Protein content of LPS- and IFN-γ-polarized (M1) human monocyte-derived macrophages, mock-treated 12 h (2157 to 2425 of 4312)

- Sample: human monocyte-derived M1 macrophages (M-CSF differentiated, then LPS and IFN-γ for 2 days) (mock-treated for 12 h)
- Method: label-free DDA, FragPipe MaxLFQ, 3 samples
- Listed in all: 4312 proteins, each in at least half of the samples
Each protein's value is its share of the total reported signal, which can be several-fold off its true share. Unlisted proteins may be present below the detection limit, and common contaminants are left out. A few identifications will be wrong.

Signal transducer and activator of transcription 2 (STAT2): 41 ppm; Protein transport protein Sec24D (SEC24D): 41 ppm; Membrane protein BRI3 (BRI3): 41 ppm, found in 2 of 3; NADPH:adrenodoxin oxidoreductase, mitochondrial (FDXR): 41 ppm; Transmembrane emp24 domain-containing protein 1 (TMED1): 41 ppm; FACT complex subunit SSRP1 (SSRP1): 41 ppm; E3 ubiquitin-protein ligase BRE1A (RNF20): 41 ppm; E3 ubiquitin-protein ligase RNF130 (RNF130): 41 ppm; GPI-anchor transamidase component GPAA1 (GPAA1): 40 ppm; Receptor-interacting serine/threonine-protein kinase 2 (RIPK2): 40 ppm; Integrin beta-5 (ITGB5): 40 ppm; Shootin-1 (SHTN1): 40 ppm; Latexin (LXN): 40 ppm; Src kinase-associated phosphoprotein 2 (SKAP2): 40 ppm; Destrin (DSTN): 40 ppm; Vacuole membrane protein 1 (VMP1): 40 ppm; Ribose-phosphate pyrophosphokinase 2 (PRPS2): 40 ppm; Small ribosomal subunit protein mS39 (PTCD3): 40 ppm; Spliceosome associated factor 3, U4/U6 recycling protein (SART3): 40 ppm; Eukaryotic translation initiation factor 3 subunit L (EIF3L): 40 ppm; Protein kinase C beta type (PRKCB): 40 ppm; Pre-mRNA 3'-end-processing factor FIP1 (FIP1L1): 40 ppm; Rho GTPase-activating protein 30 (ARHGAP30): 40 ppm; Protein 4.1 (EPB41): 40 ppm; Peptidyl-prolyl cis-trans isomerase FKBP5 (FKBP5): 40 ppm; Tetratricopeptide repeat protein 1 (TTC1): 40 ppm; DnaJ homolog subfamily C member 11 (DNAJC11): 40 ppm; N-acetylglucosamine-1-phosphotransferase subunit gamma (GNPTG): 40 ppm; Translin (TSN): 40 ppm; 1-acyl-sn-glycerol-3-phosphate acyltransferase delta (AGPAT4): 40 ppm.
Leucine--tRNA ligase, cytoplasmic (LARS1): 40 ppm; Serine/threonine-protein kinase WNK1 (WNK1): 40 ppm; [Pyruvate dehydrogenase [acetyl-transferring]]-phosphatase 1, mitochondrial (PDP1): 40 ppm; Tumor necrosis factor alpha-induced protein 8 (TNFAIP8): 40 ppm; ATP-dependent clpX-like chaperone, mitochondrial (CLPX): 40 ppm; Protein RCC2 (RCC2): 40 ppm; Cytochrome c oxidase copper chaperone (COX17): 40 ppm; Ubiquitin-conjugating enzyme E2 G2 (UBE2G2): 40 ppm; Bifunctional phosphoribosylaminoimidazole carboxylase/phosphoribosylaminoimidazole succinocarboxamide synthetase (PAICS): 40 ppm; SLAM family member 8 (SLAMF8): 40 ppm; Formin-like protein 2 (FMNL2): 40 ppm; Ribosome-recycling factor, mitochondrial (MRRF): 40 ppm; CD276 antigen (CD276): 40 ppm; Vacuolar protein sorting-associated protein 18 homolog (VPS18): 40 ppm; Nucleoporin SEH1 (SEH1L): 39 ppm; Sorting nexin-5 (SNX5): 39 ppm; Intercellular adhesion molecule 3 (ICAM3): 39 ppm; Prostaglandin G/H synthase 1 (PTGS1): 39 ppm; Exportin-1 (XPO1): 39 ppm; CAP-Gly domain-containing linker protein 1 (CLIP1): 39 ppm; Long-chain fatty acid transport protein 4 (SLC27A4): 39 ppm; Putative RNA-binding protein Luc7-like 2 (LUC7L2): 39 ppm; Small ribosomal subunit protein mS35 (MRPS35): 39 ppm; Intersectin-2 (ITSN2): 39 ppm; Engulfment and cell motility protein 1 (ELMO1): 39 ppm; Insulin-degrading enzyme (IDE): 39 ppm; Glycerophosphodiester phosphodiesterase 1 (GDE1): 39 ppm; Butyrophilin subfamily 3 member A3 (BTN3A3): 39 ppm; Serine/threonine-protein phosphatase 2A activator (PTPA): 39 ppm; Nucleosome assembly protein 1-like 4 (NAP1L4): 39 ppm.
Serine/threonine-protein kinase 4 (STK4): 39 ppm; Mitochondrial intermediate peptidase (MIPEP): 39 ppm; Lysosomal phospholipase A and acyltransferase (PLA2G15): 39 ppm; Cyclin-Y-like protein 1 (CCNYL1): 39 ppm; GTPase IMAP family member 4 (GIMAP4): 39 ppm; Programmed cell death protein 10 (PDCD10): 39 ppm; Nuclear autoantigenic sperm protein (NASP): 39 ppm; Rho guanine nucleotide exchange factor 6 (ARHGEF6): 39 ppm; GTP cyclohydrolase 1 feedback regulatory protein (GCHFR): 39 ppm, found in 2 of 3; Tumor necrosis factor receptor superfamily member 6 (FAS): 39 ppm; YLP motif-containing protein 1 (YLPM1): 39 ppm; Large ribosomal subunit protein uL4m (MRPL4): 39 ppm; WD repeat-containing protein 91 (WDR91): 39 ppm; Rab3 GTPase-activating protein catalytic subunit (RAB3GAP1): 39 ppm; Synaptosomal-associated protein 29 (SNAP29): 39 ppm; Eukaryotic translation initiation factor 3 subunit J (EIF3J): 39 ppm; DNA (cytosine-5)-methyltransferase 1 (DNMT1): 39 ppm; Schlafen family member 5 (SLFN5): 39 ppm; Sorting nexin-30 (SNX30): 39 ppm; Sterile alpha motif domain-containing protein 9-like (SAMD9L): 39 ppm; 26S proteasome non-ATPase regulatory subunit 9 (PSMD9): 38 ppm; CCR4-NOT transcription complex subunit 1 (CNOT1): 38 ppm; Endonuclease domain-containing 1 protein (ENDOD1): 38 ppm; Chitobiosyldiphosphodolichol beta-mannosyltransferase (ALG1): 38 ppm; Galactosylgalactosylxylosylprotein 3-beta-glucuronosyltransferase 3 (B3GAT3): 38 ppm; F-BAR domain only protein 2 (FCHO2): 38 ppm; Ufm1-specific protease 2 (UFSP2): 38 ppm; H/ACA ribonucleoprotein complex subunit 2 (NHP2): 38 ppm; Glutaredoxin-3 (GLRX3): 38 ppm; RNA-binding protein 47 (RBM47): 38 ppm.
Sec1 family domain-containing protein 2 (SCFD2): 38 ppm; Eukaryotic translation initiation factor 1 (EIF1): 38 ppm; BUB3-interacting and GLEBS motif-containing protein ZNF207 (ZNF207): 38 ppm; Dehydrogenase/reductase SDR family member 9 (DHRS9): 38 ppm; Nuclear pore complex protein Nup155 (NUP155): 38 ppm; Splicing factor 45 (RBM17): 38 ppm; CD83 antigen (CD83): 38 ppm; Alpha-mannosidase 2 (MAN2A1): 38 ppm; m-AAA protease-interacting protein 1, mitochondrial (MAIP1): 38 ppm; Cytochrome c oxidase subunit 7A2-like, mitochondrial (COX7A2L): 38 ppm; Phosphatidylinositol 5-phosphate 4-kinase type-2 gamma (PIP4K2C): 38 ppm; U6 snRNA-associated Sm-like protein LSm7 (LSM7): 38 ppm; Regulator of nonsense transcripts 1 (UPF1): 38 ppm; Ras-related protein Rab-7b (RAB7B): 38 ppm; BRI3-binding protein (BRI3BP): 38 ppm; ER membrane protein complex subunit 3 (EMC3): 38 ppm; Splicing factor 3B subunit 4 (SF3B4): 38 ppm; Glutaminyl-peptide cyclotransferase-like protein (QPCTL): 38 ppm; COMM domain-containing protein 3 (COMMD3): 38 ppm; Thymidine kinase 2, mitochondrial (TK2): 38 ppm; Methionine adenosyltransferase 2 subunit beta (MAT2B): 38 ppm; Small ribosomal subunit protein eS4, Y isoform 1 (RPS4Y1): 38 ppm; Procollagen-lysine,2-oxoglutarate 5-dioxygenase 1 (PLOD1): 38 ppm; RNA-binding protein 26 (RBM26): 38 ppm; ELMO domain-containing protein 2 (ELMOD2): 38 ppm; Sialic acid-binding Ig-like lectin 9 (SIGLEC9): 38 ppm; Vacuolar protein sorting-associated protein 45 (VPS45): 38 ppm; Nucleoporin p54 (NUP54): 37 ppm; Histone deacetylase 1 (HDAC1): 37 ppm; Tyrosine-protein phosphatase non-receptor type 2 (PTPN2): 37 ppm.
Tubulin-folding cofactor B (TBCB): 37 ppm; Interferon-induced 35 kDa protein (IFI35): 37 ppm; Protein canopy homolog 4 (CNPY4): 37 ppm; FYN-binding protein 1 (FYB1): 37 ppm; Caspase recruitment domain-containing protein 19 (CARD19): 37 ppm; Transmembrane protein 87B (TMEM87B): 37 ppm; Sialic acid-binding Ig-like lectin 7 (SIGLEC7): 37 ppm; Nuclear protein localization protein 4 homolog (NPLOC4): 37 ppm; Actin-related protein 2/3 complex subunit 5-like protein (ARPC5L): 37 ppm; Anoctamin-10 (ANO10): 37 ppm; Beta-catenin-like protein 1 (CTNNBL1): 37 ppm; Nuclear pore complex protein Nup98-Nup96 (NUP98): 37 ppm; NHP2-like protein 1 (SNU13): 37 ppm; Nuclear transport factor 2 (NUTF2): 37 ppm; Prolyl endopeptidase (PREP): 37 ppm; Polyamine-transporting ATPase 13A3 (ATP13A3): 37 ppm; 1,4-alpha-glucan-branching enzyme (GBE1): 37 ppm; SWI/SNF-related matrix-associated actin-dependent regulator of chromatin subfamily D member 2 (SMARCD2): 37 ppm; N-myc-interactor (NMI): 37 ppm; U4/U6.U5 tri-snRNP-associated protein 1 (SART1): 37 ppm; Zinc finger protein-like 1 (ZFPL1): 37 ppm; MAP kinase-activated protein kinase 3 (MAPKAPK3): 37 ppm; Transmembrane protein 126A (TMEM126A): 37 ppm; Hepatocyte growth factor-regulated tyrosine kinase substrate (HGS): 36 ppm; WW domain-binding protein 11 (WBP11): 36 ppm; Phosphatidylinositol 3,4,5-trisphosphate 5-phosphatase 1 (INPP5D): 36 ppm; Phosphoprotein associated with glycosphingolipid-enriched microdomains 1 (PAG1): 36 ppm; Vacuolar-sorting protein SNF8 (SNF8): 36 ppm; Outer mitochondrial transmembrane helix translocase (ATAD1): 36 ppm; Eukaryotic translation initiation factor 3 subunit E (EIF3E): 36 ppm.
Glutaryl-CoA dehydrogenase, mitochondrial (GCDH): 36 ppm; Protein JTB (JTB): 36 ppm; Alpha-N-acetylglucosaminidase (NAGLU): 36 ppm; Ceruloplasmin (CP): 36 ppm; Di-N-acetylchitobiase (CTBS): 36 ppm; Large ribosomal subunit protein mL46 (MRPL46): 36 ppm; HCLS1-binding protein 3 (HS1BP3): 36 ppm; Small ribosomal subunit protein mS40 (MRPS18B): 36 ppm; ADP-ribosylation factor-binding protein GGA2 (GGA2): 36 ppm; Alpha-1-acid glycoprotein 2 (ORM2): 36 ppm; Eukaryotic translation initiation factor 3 subunit K (EIF3K): 36 ppm; Cis-aconitate decarboxylase (ACOD1): 36 ppm; Tetratricopeptide repeat protein 19, mitochondrial (TTC19): 36 ppm, found in 2 of 3; Inositol polyphosphate 5-phosphatase K (INPP5K): 36 ppm; Adenylosuccinate lyase (ADSL): 36 ppm; Transcriptional activator protein Pur-alpha (PURA): 36 ppm; Guanine nucleotide exchange factor MSS4 (RABIF): 36 ppm; Isoleucine--tRNA ligase, cytoplasmic (IARS1): 36 ppm; Ran-specific GTPase-activating protein (RANBP1): 36 ppm; Rho-related GTP-binding protein RhoF (RHOF): 36 ppm; Cold-inducible RNA-binding protein (CIRBP): 36 ppm; RNA-binding protein 12B (RBM12B): 36 ppm; Protein phosphatase 1 regulatory subunit 12A (PPP1R12A): 36 ppm; Protein disulfide isomerase CRELD2 (CRELD2): 36 ppm; Neutrophil elastase (ELANE): 36 ppm; Calcineurin subunit B type 1 (PPP3R1): 36 ppm; E3 ubiquitin-protein ligase RNF114 (RNF114): 36 ppm; Double-strand break repair protein MRE11 (MRE11): 36 ppm; Optineurin (OPTN): 36 ppm; AP-1 complex subunit sigma-2 (AP1S2): 36 ppm.
tRNA methyltransferase 10 homolog C (TRMT10C): 36 ppm; Anamorsin (CIAPIN1): 36 ppm; Large ribosomal subunit protein mL44 (MRPL44): 36 ppm; Endophilin-B1 (SH3GLB1): 36 ppm; Cullin-2 (CUL2): 36 ppm; Acyl-protein thioesterase 1 (LYPLA1): 36 ppm; Low affinity immunoglobulin gamma Fc region receptor II-a (FCGR2A): 36 ppm; Protein dpy-30 homolog (DPY30): 36 ppm; Striatin-3 (STRN3): 35 ppm; NAD(P)H-hydrate epimerase (NAXE): 35 ppm; CUGBP Elav-like family member 1 (CELF1): 35 ppm; Histone-binding protein RBBP7 (RBBP7): 35 ppm; Tumor susceptibility gene 101 protein (TSG101): 35 ppm; TIP41-like protein (TIPRL): 35 ppm; Fibronectin type-III domain-containing protein 3A (FNDC3A): 35 ppm; Inosine triphosphate pyrophosphatase (ITPA): 35 ppm; Ubiquitin-fold modifier-conjugating enzyme 1 (UFC1): 35 ppm; Coiled-coil domain-containing protein 90B, mitochondrial (CCDC90B): 35 ppm; Opioid growth factor receptor (OGFR): 35 ppm; Ataxin-2-like protein (ATXN2L): 35 ppm; Phosphatidylserine synthase 1 (PTDSS1): 35 ppm; Tensin-1 (TNS1): 35 ppm; Serine/threonine-protein kinase TAO3 (TAOK3): 35 ppm; SH3 domain-binding protein 1 (SH3BP1): 35 ppm; Sulfotransferase 1A3 (SULT1A3): 35 ppm; 2-methoxy-6-polyprenyl-1,4-benzoquinol methylase, mitochondrial (COQ5): 35 ppm; Torsin-3A (TOR3A): 35 ppm; Sodium-independent sulfate anion transporter (SLC26A11): 35 ppm; Protein YIPF5 (YIPF5): 35 ppm; C-type lectin domain family 4 member E (CLEC4E): 35 ppm.
PHD finger-like domain-containing protein 5A (PHF5A): 35 ppm; Rho-associated protein kinase 2 (ROCK2): 35 ppm; Probable ATP-dependent RNA helicase DDX6 (DDX6): 35 ppm; Solute carrier family 12 member 9 (SLC12A9): 35 ppm; Vacuolar fusion protein CCZ1 homolog B (CCZ1B): 35 ppm; Ras-related protein Rab-43 (RAB43): 35 ppm; Protein Red (IK): 35 ppm; Cleavage stimulation factor subunit 2 (CSTF2): 35 ppm; KH domain-containing RNA-binding protein QKI (QKI): 35 ppm; Inhibitor of nuclear factor kappa-B kinase-interacting protein (IKBIP): 35 ppm; GRAM domain-containing protein 4 (GRAMD4): 34 ppm; SAFB-like transcription modulator (SLTM): 34 ppm; Cytoplasmic 60S subunit biogenesis factor ZNF622 (ZNF622): 34 ppm; Probable cytosolic iron-sulfur protein assembly protein CIAO1 (CIAO1): 34 ppm; Oxaloacetate tautomerase FAHD2A, mitochondrial (FAHD2A): 34 ppm; Putative WAS protein family homolog 3 (WASH3P): 34 ppm; Ribosome biogenesis protein BRX1 homolog (BRIX1): 34 ppm; Disco-interacting protein 2 homolog B (DIP2B): 34 ppm; Surfeit locus protein 1 (SURF1): 34 ppm; Bleomycin hydrolase (BLMH): 34 ppm; Sister chromatid cohesion protein PDS5 homolog A (PDS5A): 34 ppm; Receptor-type tyrosine-protein phosphatase epsilon (PTPRE): 34 ppm; ARF GTPase-activating protein GIT2 (GIT2): 34 ppm; Leucine--tRNA ligase, mitochondrial (LARS2): 34 ppm; Probable E3 ubiquitin-protein ligase DTX2 (DTX2): 34 ppm; Regulator of G-protein signaling 10 (RGS10): 34 ppm; Charged multivesicular body protein 1b (CHMP1B): 34 ppm; Epidermal growth factor receptor substrate 15 (EPS15): 34 ppm; 7-dehydrocholesterol reductase (DHCR7): 34 ppm; ATP-dependent RNA helicase DDX42 (DDX42): 34 ppm.
Bifunctional coenzyme A synthase (COASY): 34 ppm; Protein transport protein Sec24C (SEC24C): 34 ppm; Retinol dehydrogenase 14 (RDH14): 34 ppm; Heat shock 70 kDa protein 13 (HSPA13): 34 ppm; Chloride channel CLIC-like protein 1 (CLCC1): 34 ppm; Maspardin (SPG21): 34 ppm; Dynactin subunit 4 (DCTN4): 34 ppm; Mannose-1-phosphate guanylyltransferase regulatory subunit alpha (GMPPA): 34 ppm; MARCKS-related protein (MARCKSL1): 34 ppm; Ras-related protein Rab-34 (RAB34): 34 ppm; Regulator of microtubule dynamics protein 2 (RMDN2): 34 ppm; NAD kinase 2, mitochondrial (NADK2): 34 ppm; Sigma non-opioid intracellular receptor 1 (SIGMAR1): 34 ppm; Acyl-CoA:lysophosphatidylglycerol acyltransferase 1 (LPGAT1): 34 ppm; Nuclear pore complex protein Nup153 (NUP153): 33 ppm; Serpin B8 (SERPINB8): 33 ppm; Prefoldin subunit 2 (PFDN2): 33 ppm; Chromatin target of PRMT1 protein (CHTOP): 33 ppm; Dynein light chain Tctex-type 1 (DYNLT1): 33 ppm; ADP-ribose pyrophosphatase, mitochondrial (NUDT9): 33 ppm; Pleckstrin homology domain-containing family G member 3 (PLEKHG3): 33 ppm; Stathmin (STMN1): 33 ppm; NHL repeat-containing protein 2 (NHLRC2): 33 ppm; DnaJ homolog subfamily B member 12 (DNAJB12): 33 ppm; Polymerase delta-interacting protein 3 (POLDIP3): 33 ppm; Synapse-associated protein 1 (SYAP1): 33 ppm; Plasmanylethanolamine desaturase 1 (PEDS1): 33 ppm; Tyrosine-protein kinase JAK1 (JAK1): 33 ppm; Suppressor of SWI4 1 homolog (PPAN): 33 ppm.